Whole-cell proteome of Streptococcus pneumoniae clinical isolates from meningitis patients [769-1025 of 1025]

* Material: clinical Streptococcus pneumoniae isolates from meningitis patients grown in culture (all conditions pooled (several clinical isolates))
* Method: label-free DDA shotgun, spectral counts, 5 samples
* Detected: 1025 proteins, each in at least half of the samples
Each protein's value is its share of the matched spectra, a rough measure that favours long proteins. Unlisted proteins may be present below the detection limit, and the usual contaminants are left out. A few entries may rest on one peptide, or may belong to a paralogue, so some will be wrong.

| Rank | Gene | Protein name | Amount (%) | Found in |
| --- | --- | --- | --- | --- |
| 769 | SP_1288 | UPF0122 protein SP_1288 | 0.017 | 5/5 |
| 770 | SP_1598 | pyridoxal kinase | 0.017 | 5/5 |
| 771 | nspC | Carboxynorspermidine decarboxylase | 0.017 | 5/5 |
| 772 | SP_1366 | Glycosyl transferase, group 1 | 0.017 | 4/5 |
| 773 | htpX | Protease HtpX homolog | 0.017 | 5/5 |
| 774 | SP_0663 | UPF0340 protein SP_0663 | 0.016 | 5/5 |
| 775 | ecfA2 | Energy-coupling factor transporter ATP-binding protein EcfA2 | 0.016 | 5/5 |
| 776 | SP_1987 | ABC transporter, ATP-binding protein | 0.016 | 5/5 |
| 777 | miaA | tRNA dimethylallyltransferase | 0.016 | 5/5 |
| 778 | scrB | Sucrose-6-phosphate hydrolase | 0.016 | 5/5 |
| 779 | SP_1074 | MIP18 family-like domain-containing protein | 0.016 | 5/5 |
| 780 | SP_0899 | DUF4300 domain-containing protein | 0.016 | 3/5 |
| 781 | SP_1003 | Pneumococcal histidine triad protein B | 0.016 | 5/5 |
| 782 | rsmI | Ribosomal RNA small subunit methyltransferase I | 0.016 | 5/5 |
| 783 | dnaG | DNA primase | 0.016 | 5/5 |
| 784 | scpB | Segregation and condensation protein B | 0.016 | 4/5 |
| 785 | mraY | Phospho-N-acetylmuramoyl-pentapeptide-transferase | 0.016 | 4/5 |
| 786 | adcR | Adc operon repressor AdcR | 0.016 | 5/5 |
| 787 | SP_0805 | Hydrolase, haloacid dehalogenase-like family | 0.016 | 5/5 |
| 788 | yabA | Replication initiation control protein YabA | 0.016 | 5/5 |
| 789 | hsdR | Type I restriction-modification system, R subunit | 0.016 | 4/5 |
| 790 | SP_0496 | Na/Pi cotransporter II-related protein | 0.016 | 4/5 |
| 791 | cbpA | Choline binding protein A | 0.016 | 4/5 |
| 792 | SP_1710 | Nitroreductase family protein | 0.016 | 4/5 |
| 793 | SP_0127 | Gcp-like domain-containing protein | 0.016 | 4/5 |
| 794 | SP_1914 | LiaF transmembrane domain-containing protein | 0.016 | 5/5 |
| 795 | SP_0099 | DUF1700 domain-containing protein | 0.016 | 4/5 |
| 796 | cpsC | Capsular polysaccharide biosynthesis protein CpsC | 0.016 | 3/5 |
| 797 | holB | DNA polymerase III, delta prime subunit | 0.016 | 4/5 |
| 798 | SP_1567 | Endoribonuclease L-PSP | 0.016 | 5/5 |
| 799 | coaA | Pantothenate kinase | 0.016 | 5/5 |
| 800 | recR | Recombination protein RecR | 0.016 | 5/5 |
| 801 | SP_0661 | DNA-binding response regulator | 0.016 | 5/5 |
| 802 | SP_0523 | ABC transporter, permease protein | 0.016 | 4/5 |
| 803 | cppA | CppA protein | 0.016 | 5/5 |
| 804 | nadC | Probable nicotinate-nucleotide pyrophosphorylase [carboxylating] | 0.015 | 4/5 |
| 805 | ribH | 6,7-dimethyl-8-ribityllumazine synthase | 0.015 | 3/5 |
| 806 | ribE | Riboflavin synthase | 0.015 | 3/5 |
| 807 | SP_2064 | Hydrolase, haloacid dehalogenase-like family | 0.015 | 5/5 |
| 808 | SP_1963 | CBS domain protein | 0.015 | 5/5 |
| 809 | pstS2 | Phosphate-binding protein PstS 2 | 0.014 | 4/5 |
| 810 | sdhB | L-serine deaminase | 0.014 | 4/5 |
| 811 | SP_0767 | Transcriptional regulator | 0.014 | 4/5 |
| 812 | rnhB | Ribonuclease HII | 0.014 | 5/5 |
| 813 | dinG | 3'-5' exonuclease DinG | 0.014 | 5/5 |
| 814 | SP_1464 | Acetyltransferase, GNAT family | 0.014 | 4/5 |
| 815 | SP_1402 | NOL1/NOP2/sun family protein | 0.014 | 4/5 |
| 816 | SP_0927 | Transcriptional regulator, LysR family | 0.014 | 5/5 |
| 817 | SP_1731 | Threonine/serine exporter-like N-terminal domain-containing protein | 0.014 | 5/5 |
| 818 | SP_2008 | Preprotein translocase, SecE subunit | 0.014 | 5/5 |
| 819 | SP_0075 | Uridine phosphorylase | 0.014 | 5/5 |
| 820 | SP_2023 | PTS system, IIB component | 0.014 | 5/5 |
| 821 | rpe | Ribulose-phosphate 3-epimerase | 0.014 | 5/5 |
| 822 | SP_1726 | 3-hydroxy-3-methylglutaryl coenzyme A reductase | 0.014 | 5/5 |
| 823 | SP_1774 | Transcriptional regulator | 0.014 | 5/5 |
| 824 | sulA | Dihydropteroate synthase | 0.014 | 5/5 |
| 825 | malC | Maltodextrin transport system permease protein MalC | 0.014 | 5/5 |
| 826 | cdd | Cytidine deaminase | 0.014 | 5/5 |
| 827 | SP_1969 | Type II DNA modification methyltransferase | 0.013 | 3/5 |
| 828 | folD | Bifunctional protein FolD | 0.013 | 5/5 |
| 829 | SP_0665 | Chorismate binding enzyme | 0.013 | 4/5 |
| 830 | exp8 | Putative ABC transporter ATP-binding protein exp8 | 0.013 | 4/5 |
| 831 | SP_0824 | Amino acid ABC transporter, ATP-binding protein | 0.013 | 4/5 |
| 832 | SP_1224 | Conserved domain protein | 0.013 | 5/5 |
| 833 | SP_1501 | Amino acid ABC transporter, ATP-binding protein | 0.013 | 4/5 |
| 834 | SP_0987 | Lysozyme | 0.013 | 4/5 |
| 835 | recJ | Single-stranded-DNA-specific exonuclease RecJ | 0.013 | 4/5 |
| 836 | SP_1821 | Sugar-binding transcriptional regulator, LacI family | 0.013 | 3/5 |
| 837 | SP_2226 | Uncharacterized protein | 0.013 | 4/5 |
| 838 | lacE-2 | PTS system lactose-specific EIICB component | 0.013 | 4/5 |
| 839 | SP_1398 | Phosphate transport system permease protein PstA | 0.013 | 4/5 |
| 840 | SP_1862 | SnoaL-like domain-containing protein | 0.013 | 4/5 |
| 841 | SP_0562 | Hemerythrin HHE cation binding domain subfamily | 0.013 | 4/5 |
| 842 | SP_0412 | ManO | 0.013 | 5/5 |
| 843 | SP_1218 | Sortase A, LPXTG specific | 0.013 | 5/5 |
| 844 | SP_0787 | ABC transporter, permease protein | 0.013 | 4/5 |
| 845 | adcC | Zinc transport system ATP-binding protein AdcC | 0.013 | 4/5 |
| 846 | aldB | Alpha-acetolactate decarboxylase | 0.013 | 4/5 |
| 847 | rexB | Exonuclease/helicase subunit RexB | 0.013 | 4/5 |
| 848 | nth | Endonuclease III | 0.013 | 4/5 |
| 849 | lrp | Leucine-rich protein | 0.013 | 4/5 |
| 850 | thiM1 | Hydroxyethylthiazole kinase 1 | 0.013 | 3/5 |
| 851 | sulD | Bifunctional folate synthesis protein | 0.013 | 3/5 |
| 852 | SP_0744 | Cytidine and deoxycytidylate deaminase family protein | 0.013 | 4/5 |
| 853 | SP_0063 | PTS system, IID component | 0.013 | 3/5 |
| 854 | cpsD | Tyrosine-protein kinase CpsD | 0.013 | 3/5 |
| 855 | SP_2157 | Alcohol dehydrogenase, iron-containing | 0.013 | 3/5 |
| 856 | ybeY | Endoribonuclease YbeY | 0.013 | 3/5 |
| 857 | xseA | Exodeoxyribonuclease 7 large subunit | 0.012 | 5/5 |
| 858 | scrR | Sucrose operon repressor | 0.011 | 3/5 |
| 859 | rsgA | Small ribosomal subunit biogenesis GTPase RsgA | 0.011 | 5/5 |
| 860 | SP_2142 | ROK family protein | 0.011 | 4/5 |
| 861 | SP_0201 | Competence-induced protein Ccs4 | 0.011 | 5/5 |
| 862 | SP_0731 | Conserved domain protein | 0.011 | 5/5 |
| 863 | SP_0673 | Cystathionine beta-lyase | 0.011 | 5/5 |
| 864 | SP_0858 | Membrane protein | 0.011 | 5/5 |
| 865 | SP_1448 | Beta-lactamase-related domain-containing protein | 0.011 | 5/5 |
| 866 | SP_1409 | Heme chaperone HemW | 0.011 | 4/5 |
| 867 | proB | Glutamate 5-kinase | 0.011 | 5/5 |
| 868 | SP_0157 | Uncharacterized protein | 0.011 | 5/5 |
| 869 | mrnC | Mini-ribonuclease 3 | 0.011 | 4/5 |
| 870 | vicX | VicX protein | 0.011 | 5/5 |
| 871 | SP_1461 | Amino acid ABC transporter, permease protein | 0.011 | 5/5 |
| 872 | pstB3 | Phosphate import ATP-binding protein PstB 3 | 0.011 | 4/5 |
| 873 | SP_1429 | Peptidase, U32 family | 0.011 | 5/5 |
| 874 | SP_1264 | Conserved domain protein | 0.011 | 5/5 |
| 875 | SP_0869 | Cysteine desulfurase | 0.011 | 4/5 |
| 876 | dpnD | Protein DpnD | 0.011 | 3/5 |
| 877 | SP_2191 | Isoprenylcysteine carboxyl methyltransferase (ICMT) family protein | 0.011 | 3/5 |
| 878 | ylmE | Pyridoxal phosphate homeostasis protein | 0.011 | 3/5 |
| 879 | SP_0319 | Conserved domain protein | 0.011 | 3/5 |
| 880 | SP_2141 | Glycosyl hydrolase-related protein | 0.011 | 3/5 |
| 881 | SP_1017 | Probable tautomerase SP_1017 | 0.011 | 5/5 |
| 882 | folC | tetrahydrofolate synthase | 0.011 | 5/5 |
| 883 | recG | ATP-dependent DNA helicase RecG | 0.011 | 3/5 |
| 884 | SP_2000 | DNA-binding response regulator | 0.011 | 3/5 |
| 885 | aroE | Shikimate dehydrogenase (NADP(+)) | 0.011 | 3/5 |
| 886 | ung | Uracil-DNA glycosylase | 0.011 | 3/5 |
| 887 | SP_0204 | Acetyltransferase, GNAT family | 0.011 | 4/5 |
| 888 | SP_1991 | Hydrolase | 0.011 | 4/5 |
| 889 | licD1 | LicD1 protein | 0.011 | 4/5 |
| 890 | mtf | adenosylhomocysteine nucleosidase | 0.01 | 4/5 |
| 891 | SP_2196 | ABC transporter, ATP-binding protein | 0.01 | 4/5 |
| 892 | tdk | Thymidine kinase | 0.01 | 4/5 |
| 893 | SP_0781 | Uncharacterized protein | 0.01 | 4/5 |
| 894 | blpR | Response regulator BlpR | 0.01 | 3/5 |
| 895 | SP_1004 | Pneumococcal histidine triad protein E | 0.01 | 3/5 |
| 896 | SP_1825 | ABC transporter, ATP-binding protein | 0.01 | 4/5 |
| 897 | metE | 5-methyltetrahydropteroyltriglutamate--homocysteine methyltransferase | 0.01 | 4/5 |
| 898 | SP_1893 | O-antigen ligase-related domain-containing protein | 0.01 | 4/5 |
| 899 | SP_1864 | Bacteriocin immunity protein | 0.01 | 4/5 |
| 900 | SP_1082 | Acetyltransferase, GNAT family | 0.01 | 4/5 |
| 901 | SP_0743 | Transcriptional regulator, TetR family | 0.01 | 4/5 |
| 902 | SP_1826 | ABC transporter, substrate-binding protein | 0.01 | 3/5 |
| 903 | pheA | Prephenate dehydratase | 0.01 | 3/5 |
| 904 | SP_1745 | Isochorismatase family protein | 0.01 | 3/5 |
| 905 | ciaH | Sensor protein CiaH | 0.01 | 4/5 |
| 906 | fni | Isopentenyl-diphosphate delta-isomerase | 0.01 | 3/5 |
| 907 | rrmA | rRNA (Guanine-N1-)-methyltransferase | 0.01 | 3/5 |
| 908 | tsaD | tRNA N6-adenosine threonylcarbamoyltransferase | 0.01 | 3/5 |
| 909 | SP_0320 | Oxidoreductase, short chain dehydrogenase/reductase family | 0.01 | 3/5 |
| 910 | SP_1071 | ABC transporter, ATP-binding protein | 0.01 | 3/5 |
| 911 | SP_1684 | PTS system, IIBC components | 0.0095 | 3/5 |
| 912 | SP_0716 | Aminopyrimidine aminohydrolase | 0.0093 | 3/5 |
| 913 | malD | Maltodextrin transport system permease protein MalD | 0.0087 | 4/5 |
| 914 | SP_1722 | PTS system sucrose-specific EIIBCA component | 0.0087 | 4/5 |
| 915 | SP_1522 | Conserved domain protein | 0.0087 | 5/5 |
| 916 | SP_0887 | Type I restriction-modification system, S subunit | 0.0087 | 4/5 |
| 917 | ecfA1 | Energy-coupling factor transporter ATP-binding protein EcfA1 | 0.0087 | 5/5 |
| 918 | trpG | Anthranilate synthase component II | 0.0087 | 5/5 |
| 919 | SP_0653 | Uncharacterized protein | 0.0087 | 5/5 |
| 920 | SP_0848 | Sugar ABC transporter, permease protein | 0.0087 | 3/5 |
| 921 | SP_1609 | GTP cyclohydrolase 1 type 2 homolog | 0.0087 | 3/5 |
| 922 | SP_1145 | Uncharacterized protein | 0.0087 | 4/5 |
| 923 | SP_1695 | Acetyl xylan esterase | 0.0087 | 4/5 |
| 924 | SP_2130 | PTS system, IIB component | 0.0086 | 4/5 |
| 925 | SP_1235 | MutT/nudix family protein | 0.0086 | 4/5 |
| 926 | pflA | Pyruvate formate-lyase-activating enzyme | 0.0086 | 4/5 |
| 927 | rqcP | RQC P-site tRNA stabilizing factor | 0.0085 | 4/5 |
| 928 | SP_1433 | Transcriptional regulator, AraC family | 0.0085 | 4/5 |
| 929 | SP_1909 | Oxidoreductase, short chain dehydrogenase/reductase family | 0.0085 | 4/5 |
| 930 | sdhA | L-serine dehydratase | 0.0085 | 4/5 |
| 931 | SP_0150 | Peptidase, M20/M25/M40 family | 0.0084 | 3/5 |
| 932 | SP_0096 | tRNA (5-methylaminomethyl-2-thiouridylate)-methyltransferase | 0.0084 | 3/5 |
| 933 | SP_1381 | ABC transporter, ATP-binding protein | 0.0084 | 3/5 |
| 934 | rlmH | Ribosomal RNA large subunit methyltransferase H | 0.008 | 3/5 |
| 935 | SP_1096 | CYTH domain-containing protein | 0.008 | 3/5 |
| 936 | malA | Maltodextrose utilization protein MalA | 0.008 | 5/5 |
| 937 | def-2 | Polypeptide deformylase | 0.008 | 4/5 |
| 938 | purD | Phosphoribosylamine--glycine ligase | 0.008 | 5/5 |
| 939 | uppP | Undecaprenyl-diphosphatase | 0.008 | 5/5 |
| 940 | SP_0677 | DUF910 family protein | 0.008 | 5/5 |
| 941 | SP_1175 | Conserved domain protein | 0.008 | 5/5 |
| 942 | fer | Ferredoxin | 0.008 | 4/5 |
| 943 | SP_1505 | Membrane protein | 0.008 | 5/5 |
| 944 | SP_1408 | Acyl-ACP thioesterase | 0.008 | 5/5 |
| 945 | SP_1878 | CBS domain protein | 0.008 | 5/5 |
| 946 | SP_1988 | Immunity protein | 0.0079 | 3/5 |
| 947 | ilvB | Acetolactate synthase | 0.0079 | 3/5 |
| 948 | yidC2 | Membrane protein insertase YidC 2 | 0.0079 | 3/5 |
| 949 | SP_0473 | Regulator | 0.0079 | 3/5 |
| 950 | SP_0246 | Lactose phosphotransferase system repressor | 0.0078 | 4/5 |
| 951 | SP_1399 | Phosphate transport system permease protein | 0.0078 | 4/5 |
| 952 | tyrA | Prephenate dehydrogenase | 0.0078 | 4/5 |
| 953 | SP_1752 | Mechanosensitive ion channel | 0.0078 | 4/5 |
| 954 | uvrC | UvrABC system protein C | 0.0078 | 4/5 |
| 955 | SP_0275 | Addiction module antitoxin, RelB/DinJ family | 0.0078 | 4/5 |
| 956 | galM | Aldose 1-epimerase | 0.0078 | 4/5 |
| 957 | hemK | Release factor glutamine methyltransferase | 0.0078 | 4/5 |
| 958 | SP_1502 | Amino acid ABC transporter, permease protein | 0.0078 | 4/5 |
| 959 | SP_0580 | Acetyltransferase, GNAT family | 0.0078 | 3/5 |
| 960 | SP_0481 | DNA-directed RNA polymerase subunit delta | 0.0078 | 4/5 |
| 961 | SP_1637 | Calcineurin-like phosphoesterase domain-containing protein | 0.0078 | 4/5 |
| 962 | SP_1646 | Metallo-beta-lactamase superfamily protein | 0.0078 | 4/5 |
| 963 | SP_0102 | Glycosyl transferase | 0.0078 | 4/5 |
| 964 | SP_0555 | Ribosomal protein L7A family | 0.0078 | 4/5 |
| 965 | SP_2234 | Transcriptional regulator, TetR family | 0.0078 | 4/5 |
| 966 | SP_1364 | O-antigen polysaccharide polymerase Wzy | 0.0078 | 4/5 |
| 967 | SP_1419 | Acetyltransferase, GNAT family | 0.0078 | 3/5 |
| 968 | SP_0454 | Threonine dehydratase | 0.0078 | 3/5 |
| 969 | SP_1680 | Beta-galactosidase, beta subunit | 0.0076 | 3/5 |
| 970 | SP_0847 | Sugar ABC transporter, permease protein | 0.0076 | 3/5 |
| 971 | rsuA-1 | Pseudouridine synthase | 0.0076 | 3/5 |
| 972 | SP_2225 | Peptidase M16 C-terminal domain-containing protein | 0.0076 | 3/5 |
| 973 | SP_2144 | Twin-arginine translocation pathway signal | 0.0076 | 3/5 |
| 974 | SP_1638 | Manganese transport regulator | 0.0076 | 3/5 |
| 975 | SP_0197 | tetrahydrofolate synthase | 0.0061 | 3/5 |
| 976 | SP_2082 | Response regulator | 0.0061 | 3/5 |
| 977 | SP_1067 | Probable peptidoglycan glycosyltransferase FtsW | 0.006 | 3/5 |
| 978 | coaD | Phosphopantetheine adenylyltransferase | 0.006 | 3/5 |
| 979 | SP_0247 | Transcriptional regulator | 0.006 | 3/5 |
| 980 | SP_1384 | UDP-N-acetylenolpyruvoylglucosamine reductase | 0.0059 | 3/5 |
| 981 | fsa | Probable fructose-6-phosphate aldolase | 0.0059 | 3/5 |
| 982 | ispA | Farnesyl diphosphate synthase | 0.0059 | 3/5 |
| 983 | SP_1519 | Acetyltransferase, GNAT family | 0.0053 | 3/5 |
| 984 | SP_2199 | Thiamine-binding protein domain-containing protein | 0.0053 | 3/5 |
| 985 | SP_0791 | Oxidoreductase, aldo/keto reductase family | 0.0053 | 3/5 |
| 986 | SP_0974 | Protein-export membrane protein SecG | 0.0053 | 3/5 |
| 987 | alr | Alanine racemase | 0.0053 | 3/5 |
| 988 | SP_2063 | LysM domain protein | 0.0053 | 3/5 |
| 989 | SP_0198 | DUF3642 domain-containing protein | 0.0053 | 3/5 |
| 990 | SP_0789 | Transcription regulator PadR N-terminal domain-containing protein | 0.0053 | 3/5 |
| 991 | recO | DNA repair protein RecO | 0.0053 | 3/5 |
| 992 | SP_1272 | Polysaccharide biosynthesis protein | 0.0053 | 3/5 |
| 993 | SP_0906 | Type II restriction endonuclease DpnI | 0.0053 | 3/5 |
| 994 | SP_0939 | DUF1706 domain-containing protein | 0.0053 | 3/5 |
| 995 | cpsB | Tyrosine-protein phosphatase CpsB | 0.0053 | 3/5 |
| 996 | SP_1547 | UPF0246 protein SP_1547 | 0.0052 | 3/5 |
| 997 | SP_0793 | Oxidoreductase, short chain dehydrogenase/reductase family | 0.0052 | 3/5 |
| 998 | SP_1790 | Replication-associated recombination protein A | 0.0052 | 3/5 |
| 999 | SP_0119 | MutT/nudix family protein | 0.0052 | 3/5 |
| 1000 | SP_1840 | ABC transporter, ATP-binding/permease protein | 0.0052 | 3/5 |
| 1001 | SP_1106 | Ribosomal processing cysteine protease Prp | 0.0051 | 3/5 |
| 1002 | SP_0823 | Amino acid ABC transporter, permease protein | 0.0051 | 3/5 |
| 1003 | aroK | Shikimate kinase | 0.0051 | 3/5 |
| 1004 | SP_1704 | ABC transporter, ATP-binding protein | 0.0051 | 3/5 |
| 1005 | vncR | Transcriptional regulatory protein DltR | 0.0051 | 3/5 |
| 1006 | SP_2231 | ABC transporter, permease protein | 0.0051 | 3/5 |
| 1007 | SP_0287 | Xanthine/uracil permease family protein | 0.0051 | 3/5 |
| 1008 | lacF-2 | PTS system lactose-specific EIIA component | 0.0051 | 3/5 |
| 1009 | SP_0064 | PTS system, IIA component | 0.0051 | 3/5 |
| 1010 | trpD | Anthranilate phosphoribosyltransferase | 0.0051 | 3/5 |
| 1011 | nadK | NAD kinase | 0.0051 | 3/5 |
| 1012 | SP_0100 | Transcription regulator PadR N-terminal domain-containing protein | 0.0051 | 3/5 |
| 1013 | SP_2125 | MIP18 family-like domain-containing protein | 0.0051 | 3/5 |
| 1014 | SP_2027 | MORN repeat protein | 0.0051 | 3/5 |
| 1015 | SP_1608 | Oxidoreductase, DadA family protein | 0.0051 | 3/5 |
| 1016 | SP_0110 | Bacteriocin immunity protein | 0.0051 | 3/5 |
| 1017 | SP_1358 | ABC transporter, ATP-binding/permease protein | 0.0051 | 3/5 |
| 1018 | SP_1716 | ABC-2 type transporter transmembrane domain-containing protein | 0.0051 | 3/5 |
| 1019 | SP_1127 | Uncharacterized protein | 0.0051 | 3/5 |
| 1020 | SP_0624 | Uracil-DNA glycosylase-like domain-containing protein | 0.0051 | 3/5 |
| 1021 | SP_1111 | DUF2179 domain-containing protein | 0.0051 | 3/5 |
| 1022 | SP_1751 | Transporter, CorA family | 0.0051 | 3/5 |
| 1023 | msrAB2 | Peptide methionine sulfoxide reductase MsrA/MsrB 2 | 0.0051 | 3/5 |
| 1024 | SP_0163 | Transcriptional regulator PlcR | 0.0051 | 3/5 |
| 1025 | SP_2224 | Peptidase, M16 family | 0.0051 | 3/5 |